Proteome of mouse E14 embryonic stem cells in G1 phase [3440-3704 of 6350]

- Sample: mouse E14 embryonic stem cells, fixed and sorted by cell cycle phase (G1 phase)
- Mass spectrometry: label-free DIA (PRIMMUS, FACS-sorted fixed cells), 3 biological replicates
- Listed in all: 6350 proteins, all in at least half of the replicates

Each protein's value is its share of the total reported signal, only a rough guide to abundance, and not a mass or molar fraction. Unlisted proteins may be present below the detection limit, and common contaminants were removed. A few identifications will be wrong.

| rank | symbol | name | share (ppm) | found in |
| --- | --- | --- | --- | --- |
| 3440 | Ilkap | Integrin-linked kinase-associated serine/threonine phosphatase 2C | 25 | 3/3 |
| 3441 | Klf16 | Krueppel-like factor 16 | 25 | 3/3 |
| 3442 | Acy1 | Aminoacylase-1 | 25 | 3/3 |
| 3443 | Dck | Deoxycytidine kinase | 25 | 3/3 |
| 3444 | Gnas | Guanine nucleotide-binding protein G(s) subunit alpha isoforms XLas | 25 | 3/3 |
| 3445 | Proser1 | Proline and serine-rich protein 1 | 25 | 3/3 |
| 3446 | Nme7 | Nucleoside diphosphate kinase homolog 7 | 25 | 3/3 |
| 3447 | Ogfr | Opioid growth factor receptor | 25 | 3/3 |
| 3448 | Ercc3 | General transcription and DNA repair factor IIH helicase/translocase subunit XPB | 25 | 3/3 |
| 3449 | Fbxw11 | F-box/WD repeat-containing protein 11 | 25 | 3/3 |
| 3450 | Scaf4 | SR-related and CTD-associated factor 4 | 25 | 3/3 |
| 3451 | Kmt2d | Histone-lysine N-methyltransferase 2D | 25 | 3/3 |
| 3452 | Mrpl10 | Large ribosomal subunit protein uL10m | 25 | 3/3 |
| 3453 | Vps50 | Syndetin | 25 | 3/3 |
| 3454 | P4ha1 | Prolyl 4-hydroxylase subunit alpha-1 | 25 | 3/3 |
| 3455 | Ccne1 | G1/S-specific cyclin-E1 | 25 | 3/3 |
| 3456 | Lnpep | Leucyl-cystinyl aminopeptidase | 25 | 3/3 |
| 3457 | Phip | PH-interacting protein | 25 | 3/3 |
| 3458 | Bag4 | BAG family molecular chaperone regulator 4 | 25 | 3/3 |
| 3459 | Gnpnat1 | Glucosamine 6-phosphate N-acetyltransferase | 25 | 3/3 |
| 3460 | Vps13c | Intermembrane lipid transfer protein VPS13C | 25 | 3/3 |
| 3461 | Coasy | Bifunctional coenzyme A synthase | 25 | 3/3 |
| 3462 | Pigk | GPI-anchor transamidase | 24 | 3/3 |
| 3463 | Ube2t | Ubiquitin-conjugating enzyme E2 T | 24 | 3/3 |
| 3464 | Setx | Probable helicase senataxin | 24 | 3/3 |
| 3465 | Casc3 | Protein CASC3 | 24 | 3/3 |
| 3466 | Cdkn2aip | CDKN2A-interacting protein | 24 | 3/3 |
| 3467 | Zc3h8 | Zinc finger CCCH domain-containing protein 8 | 24 | 3/3 |
| 3468 | Clasp1 | CLIP-associating protein 1 | 24 | 3/3 |
| 3469 | Wiz | Protein Wiz | 24 | 3/3 |
| 3470 | Acsl1 | Long-chain-fatty-acid--CoA ligase 1 | 24 | 3/3 |
| 3471 | Tent4b | Terminal nucleotidyltransferase 4B | 24 | 3/3 |
| 3472 | Mex3d | RNA-binding protein MEX3D | 24 | 3/3 |
| 3473 | Myo9b | Unconventional myosin-IXb | 24 | 3/3 |
| 3474 | Pou5f1 | POU domain, class 5, transcription factor 1 | 24 | 3/3 |
| 3475 | Oxnad1 | Oxidoreductase NAD-binding domain-containing protein 1 | 24 | 3/3 |
| 3476 | Arvcf | Splicing regulator ARVCF | 24 | 3/3 |
| 3477 | Pals2 | Protein PALS2 | 24 | 3/3 |
| 3478 | Gmeb2 | Glucocorticoid modulatory element-binding protein 2 | 24 | 3/3 |
| 3479 | Slc25a17 | Peroxisomal membrane protein PMP34 | 24 | 3/3 |
| 3480 | Cbll1 | E3 ubiquitin-protein ligase Hakai | 24 | 3/3 |
| 3481 | Tjap1 | Tight junction-associated protein 1 | 24 | 3/3 |
| 3482 | Rabl6 | Rab-like protein 6 | 24 | 3/3 |
| 3483 | Mcrip1 | Mapk-regulated corepressor-interacting protein 1 | 24 | 3/3 |
| 3484 | Lrrc57 | Leucine-rich repeat-containing protein 57 | 24 | 3/3 |
| 3485 | Mocs3 | Adenylyltransferase and sulfurtransferase MOCS3 | 24 | 3/3 |
| 3486 | Cep76 | Centrosomal protein of 76 kDa | 24 | 3/3 |
| 3487 | Ddx11 | ATP-dependent DNA helicase DDX11 | 24 | 3/3 |
| 3488 | Cfl2 | Cofilin-2 | 24 | 3/3 |
| 3489 | Rasgrp2 | RAS guanyl-releasing protein 2 | 24 | 3/3 |
| 3490 | Katna1 | Katanin p60 ATPase-containing subunit A1 | 24 | 3/3 |
| 3491 | Gosr2 | Golgi SNAP receptor complex member 2 | 24 | 3/3 |
| 3492 | Bloc1s2 | Biogenesis of lysosome-related organelles complex 1 subunit 2 | 24 | 3/3 |
| 3493 | Tada3 | Transcriptional adapter 3 | 24 | 3/3 |
| 3494 | Arid3b | AT-rich interactive domain-containing protein 3B | 24 | 3/3 |
| 3495 | Dhrs1 | Dehydrogenase/reductase SDR family member 1 | 24 | 3/3 |
| 3496 | Vps52 | Vacuolar protein sorting-associated protein 52 homolog | 24 | 3/3 |
| 3497 | Anxa4 | Annexin A4 | 24 | 3/3 |
| 3498 | Aurka | Aurora kinase A | 24 | 3/3 |
| 3499 | Cuta | Protein CutA | 24 | 3/3 |
| 3500 | Mccc1 | Methylcrotonoyl-CoA carboxylase subunit alpha, mitochondrial | 24 | 3/3 |
| 3501 | Rtf2 | Replication termination factor 2 | 24 | 3/3 |
| 3502 | Stag3 | Cohesin subunit SA-3 | 24 | 3/3 |
| 3503 | Aarsd1 | Alanyl-tRNA editing protein Aarsd1 | 24 | 3/3 |
| 3504 | Fhl1 | Four and a half LIM domains protein 1 | 24 | 3/3 |
| 3505 | Armt1 | Damage-control phosphatase ARMT1 | 24 | 3/3 |
| 3506 | Bri3bp | BRI3-binding protein | 24 | 3/3 |
| 3507 | Erlin1 | Erlin-1 | 24 | 3/3 |
| 3508 | Zbtb8os | Protein archease | 24 | 3/3 |
| 3509 | Acsl4 | Long-chain-fatty-acid--CoA ligase 4 | 24 | 3/3 |
| 3510 | Ttk | Dual specificity protein kinase TTK | 24 | 3/3 |
| 3511 | Brd1 | Bromodomain-containing protein 1 | 24 | 3/3 |
| 3512 | Pex13 | Peroxisomal membrane protein PEX13 | 24 | 3/3 |
| 3513 | Sqle | Squalene monooxygenase | 24 | 3/3 |
| 3514 | Mydgf | Myeloid-derived growth factor | 24 | 3/3 |
| 3515 | Flad1 | FAD synthase | 24 | 3/3 |
| 3516 | Hnrnph2 | Heterogeneous nuclear ribonucleoprotein H2 | 24 | 3/3 |
| 3517 | Ergic3 | Endoplasmic reticulum-Golgi intermediate compartment protein 3 | 24 | 3/3 |
| 3518 | Irf2bp2 | Interferon regulatory factor 2-binding protein 2 | 24 | 3/3 |
| 3519 | Lyrm4 | LYR motif-containing protein 4 | 24 | 3/3 |
| 3520 | Flot1 | Flotillin-1 | 24 | 3/3 |
| 3521 | Cul7 | Cullin-7 | 24 | 3/3 |
| 3522 | Ascc1 | Activating signal cointegrator 1 complex subunit 1 | 24 | 3/3 |
| 3523 | Chmp4c | Charged multivesicular body protein 4c | 24 | 3/3 |
| 3524 | Shcbp1 | SHC SH2 domain-binding protein 1 | 24 | 3/3 |
| 3525 | Abcg2 | Broad substrate specificity ATP-binding cassette transporter ABCG2 | 24 | 3/3 |
| 3526 | Sord | Sorbitol dehydrogenase | 24 | 3/3 |
| 3527 | Rap2c | Ras-related protein Rap-2c | 24 | 3/3 |
| 3528 | Atg2a | Autophagy-related protein 2 homolog A | 24 | 3/3 |
| 3529 | Aak1 | AP2-associated protein kinase 1 | 24 | 3/3 |
| 3530 | Stk4 | Serine/threonine-protein kinase 4 | 24 | 3/3 |
| 3531 | Mindy3 | Ubiquitin carboxyl-terminal hydrolase MINDY-3 | 24 | 3/3 |
| 3532 | Pcyox1l | Prenylcysteine oxidase 1-like | 24 | 3/3 |
| 3533 | Pip4k2c | Phosphatidylinositol 5-phosphate 4-kinase type-2 gamma | 24 | 3/3 |
| 3534 | Akr7a2 | Aflatoxin B1 aldehyde reductase member 2 | 24 | 3/3 |
| 3535 | Dicer1 | Endoribonuclease Dicer | 24 | 3/3 |
| 3536 | Trappc2l | Trafficking protein particle complex subunit 2-like protein | 24 | 3/3 |
| 3537 | Bcl2l1 | Bcl-2-like protein 1 | 24 | 3/3 |
| 3538 | Ttf2 | Transcription termination factor 2 | 24 | 3/3 |
| 3539 | Klc4 | Kinesin light chain 4 | 24 | 3/3 |
| 3540 | Senp1 | Sentrin-specific protease 1 | 23 | 3/3 |
| 3541 | Tmem30a | Cell cycle control protein 50A | 23 | 3/3 |
| 3542 | Tbc1d10b | TBC1 domain family member 10B | 23 | 3/3 |
| 3543 | Ncdn | Neurochondrin | 23 | 3/3 |
| 3544 | Kdm5c | Lysine-specific demethylase 5C | 23 | 3/3 |
| 3545 | Gcat | 2-amino-3-ketobutyrate coenzyme A ligase, mitochondrial | 23 | 3/3 |
| 3546 | Bnip1 | Vesicle transport protein SEC20 | 23 | 3/3 |
| 3547 | Appl1 | DCC-interacting protein 13-alpha | 23 | 3/3 |
| 3548 | Desi1 | Desumoylating isopeptidase 1 | 23 | 3/3 |
| 3549 | Chuk | Inhibitor of nuclear factor kappa-B kinase subunit alpha | 23 | 3/3 |
| 3550 | Taf6 | Transcription initiation factor TFIID subunit 6 | 23 | 3/3 |
| 3551 | Cdca7 | Cell division cycle-associated protein 7 | 23 | 3/3 |
| 3552 | Brpf1 | Peregrin | 23 | 3/3 |
| 3553 | Tbc1d17 | TBC1 domain family member 17 | 23 | 3/3 |
| 3554 | Atg7 | Ubiquitin-like modifier-activating enzyme ATG7 | 23 | 3/3 |
| 3555 | Gemin6 | Gem-associated protein 6 | 23 | 3/3 |
| 3556 | Wdr45b | WD repeat domain phosphoinositide-interacting protein 3 | 23 | 3/3 |
| 3557 | Arhgap35 | Rho GTPase-activating protein 35 | 23 | 3/3 |
| 3558 | Haus5 | HAUS augmin-like complex subunit 5 | 23 | 3/3 |
| 3559 | Cobll1 | Cordon-bleu protein-like 1 | 23 | 2/3 |
| 3560 | Sigmar1 | Sigma non-opioid intracellular receptor 1 | 23 | 3/3 |
| 3561 | Ddrgk1 | DDRGK domain-containing protein 1 | 23 | 3/3 |
| 3562 | Slbp | Histone RNA hairpin-binding protein | 23 | 3/3 |
| 3563 | Cdc42bpb | Serine/threonine-protein kinase MRCK beta | 23 | 3/3 |
| 3564 | Myof | Myoferlin | 23 | 3/3 |
| 3565 | Marcks | Myristoylated alanine-rich C-kinase substrate | 23 | 3/3 |
| 3566 | As3mt | Arsenite methyltransferase | 23 | 3/3 |
| 3567 | Pacs1 | Phosphofurin acidic cluster sorting protein 1 | 23 | 3/3 |
| 3568 | Ccdc22 | Coiled-coil domain-containing protein 22 | 23 | 3/3 |
| 3569 | Llgl1 | Lethal(2) giant larvae protein homolog 1 | 23 | 3/3 |
| 3570 | Elmo2 | Engulfment and cell motility protein 2 | 23 | 3/3 |
| 3571 | Pgm3 | Phosphoacetylglucosamine mutase | 23 | 3/3 |
| 3572 | Cdyl2 | Chromodomain Y-like protein 2 | 23 | 3/3 |
| 3573 | Commd2 | COMM domain-containing protein 2 | 23 | 3/3 |
| 3574 | Vipas39 | Spermatogenesis-defective protein 39 homolog | 23 | 3/3 |
| 3575 | Mkrn1 | E3 ubiquitin-protein ligase makorin-1 | 23 | 3/3 |
| 3576 | Sec14l1 | SEC14-like protein 1 | 23 | 3/3 |
| 3577 | Bak1 | Bcl-2 homologous antagonist/killer | 23 | 3/3 |
| 3578 | Clasp2 | CLIP-associating protein 2 | 23 | 3/3 |
| 3579 | Kcmf1 | E3 ubiquitin-protein ligase KCMF1 | 23 | 3/3 |
| 3580 | Yeats4 | YEATS domain-containing protein 4 | 23 | 3/3 |
| 3581 | Sdf4 | 45 kDa calcium-binding protein | 23 | 3/3 |
| 3582 | Ttf1 | Transcription termination factor 1 | 23 | 3/3 |
| 3583 | Gsk3a | Glycogen synthase kinase-3 alpha | 23 | 3/3 |
| 3584 | Gli2 | Zinc finger protein GLI2 | 23 | 3/3 |
| 3585 | Mtarc2 | Mitochondrial amidoxime reducing component 2 | 23 | 3/3 |
| 3586 | Gna13 | Guanine nucleotide-binding protein subunit alpha-13 | 23 | 3/3 |
| 3587 | Cic | Protein capicua homolog | 23 | 3/3 |
| 3588 | Eef1akmt4 | EEF1A lysine methyltransferase 4 | 23 | 3/3 |
| 3589 | Mecr | Enoyl-[acyl-carrier-protein] reductase, mitochondrial | 23 | 3/3 |
| 3590 | Skp2 | S-phase kinase-associated protein 2 | 23 | 3/3 |
| 3591 | Osbp | Oxysterol-binding protein 1 | 23 | 3/3 |
| 3592 | Cog6 | Conserved oligomeric Golgi complex subunit 6 | 23 | 3/3 |
| 3593 | Med29 | Mediator of RNA polymerase II transcription subunit 29 | 23 | 3/3 |
| 3594 | Sik3 | Serine/threonine-protein kinase SIK3 | 23 | 3/3 |
| 3595 | Fth1 | Ferritin heavy chain | 23 | 3/3 |
| 3596 | Flii | Protein flightless-1 homolog | 23 | 3/3 |
| 3597 | Haus1 | HAUS augmin-like complex subunit 1 | 23 | 3/3 |
| 3598 | Rpp25l | Ribonuclease P protein subunit p25-like protein | 23 | 3/3 |
| 3599 | Mpc2 | Mitochondrial pyruvate carrier 2 | 23 | 3/3 |
| 3600 | Cog4 | Conserved oligomeric Golgi complex subunit 4 | 23 | 3/3 |
| 3601 | Ilk | Scaffold protein ILK | 23 | 3/3 |
| 3602 | Surf1 | Surfeit locus protein 1 | 23 | 3/3 |
| 3603 | Trappc11 | Trafficking protein particle complex subunit 11 | 23 | 3/3 |
| 3604 | Mrps17 | Small ribosomal subunit protein uS17m | 23 | 3/3 |
| 3605 | C2cd5 | C2 domain-containing protein 5 | 23 | 3/3 |
| 3606 | Lgals3 | Galectin-3 | 23 | 3/3 |
| 3607 | Epn2 | Epsin-2 | 23 | 3/3 |
| 3608 | Pias1 | E3 SUMO-protein ligase PIAS1 | 23 | 3/3 |
| 3609 | Stx7 | Syntaxin-7 | 23 | 3/3 |
| 3610 | Klf3 | Krueppel-like factor 3 | 23 | 3/3 |
| 3611 | Nme3 | Nucleoside diphosphate kinase 3 | 23 | 3/3 |
| 3612 | Brsk2 | Serine/threonine-protein kinase BRSK2 | 23 | 3/3 |
| 3613 | Ssr4 | Translocon-associated protein subunit delta | 23 | 3/3 |
| 3614 | Timm17a | Mitochondrial import inner membrane translocase subunit Tim17-A | 23 | 3/3 |
| 3615 | Naxd | ATP-dependent (S)-NAD(P)H-hydrate dehydratase | 23 | 3/3 |
| 3616 | Brat1 | Integrator complex assembly factor BRAT1 | 23 | 3/3 |
| 3617 | Tpp1 | Tripeptidyl-peptidase 1 | 23 | 3/3 |
| 3618 | Bap1 | Ubiquitin carboxyl-terminal hydrolase BAP1 | 23 | 3/3 |
| 3619 | Vps51 | Vacuolar protein sorting-associated protein 51 homolog | 23 | 3/3 |
| 3620 | Vps53 | Vacuolar protein sorting-associated protein 53 homolog | 23 | 3/3 |
| 3621 | Vps16 | Vacuolar protein sorting-associated protein 16 homolog | 23 | 3/3 |
| 3622 | F11r | Junctional adhesion molecule A | 23 | 3/3 |
| 3623 | Pef1 | Peflin | 23 | 3/3 |
| 3624 | Tmem230 | Transmembrane protein 230 | 23 | 2/3 |
| 3625 | Eno3 | Beta-enolase | 23 | 3/3 |
| 3626 | Tango6 | Transport and Golgi organization protein 6 homolog | 23 | 3/3 |
| 3627 | Fhl3 | Four and a half LIM domains protein 3 | 22 | 3/3 |
| 3628 | Eea1 | Early endosome antigen 1 | 22 | 2/3 |
| 3629 | Bag3 | BAG family molecular chaperone regulator 3 | 22 | 3/3 |
| 3630 | Atp11b | Phospholipid-transporting ATPase IF | 22 | 3/3 |
| 3631 | Cactin | Splicing factor Cactin | 22 | 3/3 |
| 3632 | Smg7 | Nonsense-mediated mRNA decay factor SMG7 | 22 | 3/3 |
| 3633 | Bckdk | Branched-chain alpha-ketoacid dehydrogenase kinase | 22 | 3/3 |
| 3634 | Epha4 | Ephrin type-A receptor 4 | 22 | 3/3 |
| 3635 | Ice1 | Little elongation complex subunit 1 | 22 | 3/3 |
| 3636 | Syne2 | Nesprin-2 | 22 | 3/3 |
| 3637 | Trappc1 | Trafficking protein particle complex subunit 1 | 22 | 2/3 |
| 3638 | Man1a2 | Mannosyl-oligosaccharide 1,2-alpha-mannosidase IB | 22 | 3/3 |
| 3639 | Prrc1 | Protein PRRC1 | 22 | 3/3 |
| 3640 | Dnajc1 | DnaJ homolog subfamily C member 1 | 22 | 3/3 |
| 3641 | Crebbp | Histone lysine acetyltransferase CREBBP | 22 | 3/3 |
| 3642 | Stard3nl | STARD3 N-terminal-like protein | 22 | 3/3 |
| 3643 | Slc25a31 | ADP/ATP translocase 4 | 22 | 3/3 |
| 3644 | Ddah1 | N(G),N(G)-dimethylarginine dimethylaminohydrolase 1 | 22 | 3/3 |
| 3645 | Mfn1 | Mitofusin-1 | 22 | 3/3 |
| 3646 | Rex1bd | Required for excision 1-B domain-containing protein | 22 | 3/3 |
| 3647 | Map6 | Microtubule-associated protein 6 | 22 | 3/3 |
| 3648 | Spart | Spartin | 22 | 3/3 |
| 3649 | Gmeb1 | Glucocorticoid modulatory element-binding protein 1 | 22 | 3/3 |
| 3650 | Gtf2h4 | General transcription factor IIH subunit 4 | 22 | 3/3 |
| 3651 | Gtf2h3 | General transcription factor IIH subunit 3 | 22 | 3/3 |
| 3652 | Kctd10 | BTB/POZ domain-containing adapter for CUL3-mediated RhoA degradation protein 3 | 22 | 3/3 |
| 3653 | Sbf1 | Myotubularin-related protein 5 | 22 | 3/3 |
| 3654 | Acbd3 | Golgi resident protein GCP60 | 22 | 3/3 |
| 3655 | Ankrd13d | Ankyrin repeat domain-containing protein 13D | 22 | 3/3 |
| 3656 | Ehmt1 | Histone-lysine N-methyltransferase EHMT1 | 22 | 3/3 |
| 3657 | Ncor1 | Nuclear receptor corepressor 1 | 22 | 3/3 |
| 3658 | Pdcl | Phosducin-like protein | 22 | 3/3 |
| 3659 | Btbd10 | BTB/POZ domain-containing protein 10 | 22 | 3/3 |
| 3660 | Rpusd2 | Pseudouridylate synthase RPUSD2 | 22 | 3/3 |
| 3661 | Usp1 | Ubiquitin carboxyl-terminal hydrolase 1 | 22 | 3/3 |
| 3662 | Plod1 | Procollagen-lysine,2-oxoglutarate 5-dioxygenase 1 | 22 | 3/3 |
| 3663 | Ppp1r12c | Protein phosphatase 1 regulatory subunit 12C | 22 | 3/3 |
| 3664 | Gtf3c4 | General transcription factor 3C polypeptide 4 | 22 | 3/3 |
| 3665 | Ecpas | Proteasome adapter and scaffold protein ECM29 | 22 | 3/3 |
| 3666 | Mgat2 | Alpha-1,6-mannosyl-glycoprotein 2-beta-N-acetylglucosaminyltransferase | 22 | 3/3 |
| 3667 | Cand2 | Cullin-associated NEDD8-dissociated protein 2 | 22 | 3/3 |
| 3668 | Taf6l | TAF6-like RNA polymerase II p300/CBP-associated factor-associated factor 65 kDa subunit 6L | 22 | 3/3 |
| 3669 | Engase | Cytosolic endo-beta-N-acetylglucosaminidase | 22 | 3/3 |
| 3670 | Sri | Sorcin | 22 | 3/3 |
| 3671 | Pole2 | DNA polymerase epsilon subunit 2 | 22 | 3/3 |
| 3672 | Paxbp1 | PAX3- and PAX7-binding protein 1 | 22 | 3/3 |
| 3673 | Nedd1 | Protein NEDD1 | 22 | 3/3 |
| 3674 | Ubp1 | Upstream-binding protein 1 | 22 | 3/3 |
| 3675 | Pygb | Glycogen phosphorylase, brain form | 22 | 3/3 |
| 3676 | Ech1 | Delta(3,5)-Delta(2,4)-dienoyl-CoA isomerase, mitochondrial | 22 | 3/3 |
| 3677 | Nid1 | Nidogen-1 | 22 | 3/3 |
| 3678 | Q8VCE4 | Uncharacterized protein C9orf40 homolog | 22 | 3/3 |
| 3679 | Custos | Protein CUSTOS | 22 | 3/3 |
| 3680 | Ube2r2 | Ubiquitin-conjugating enzyme E2 R2 | 22 | 3/3 |
| 3681 | Kifbp | KIF-binding protein | 22 | 3/3 |
| 3682 | Topbp1 | DNA topoisomerase 2-binding protein 1 | 22 | 3/3 |
| 3683 | Tcl1a | T-cell leukemia/lymphoma protein 1A | 22 | 3/3 |
| 3684 | Mtmr7 | Phosphatidylinositol-3-phosphate phosphatase MTMR7 | 22 | 3/3 |
| 3685 | Map3k7 | Mitogen-activated protein kinase kinase kinase 7 | 22 | 3/3 |
| 3686 | Ska2 | SKA complex subunit 2 | 22 | 3/3 |
| 3687 | Trappc5 | Trafficking protein particle complex subunit 5 | 22 | 3/3 |
| 3688 | Ndufv3 | NADH dehydrogenase [ubiquinone] flavoprotein 3, mitochondrial | 22 | 3/3 |
| 3689 | Tor1aip2 | Torsin-1A-interacting protein 2 | 22 | 3/3 |
| 3690 | Mrpl57 | Large ribosomal subunit protein mL63 | 22 | 3/3 |
| 3691 | Msmo1 | Methylsterol monooxygenase 1 | 22 | 3/3 |
| 3692 | Elp5 | Elongator complex protein 5 | 22 | 3/3 |
| 3693 | Ppp3cb | Serine/threonine-protein phosphatase 2B catalytic subunit beta isoform | 22 | 3/3 |
| 3694 | Cdk8 | Cyclin-dependent kinase 8 | 22 | 3/3 |
| 3695 | Mtch1 | Mitochondrial carrier homolog 1 | 22 | 3/3 |
| 3696 | Fah | Fumarylacetoacetase | 22 | 3/3 |
| 3697 | Ing5 | Inhibitor of growth protein 5 | 22 | 3/3 |
| 3698 | Mtr | Methionine synthase | 22 | 3/3 |
| 3699 | Ambra1 | Activating molecule in BECN1-regulated autophagy protein 1 | 22 | 3/3 |
| 3700 | Gse1 | Genetic suppressor element 1 | 22 | 3/3 |
| 3701 | Fancd2 | Fanconi anemia group D2 protein homolog | 22 | 3/3 |
| 3702 | Rabep2 | Rab GTPase-binding effector protein 2 | 22 | 3/3 |
| 3703 | Mme | Neprilysin | 22 | 3/3 |
| 3704 | Arhgef6 | Rho guanine nucleotide exchange factor 6 | 22 | 3/3 |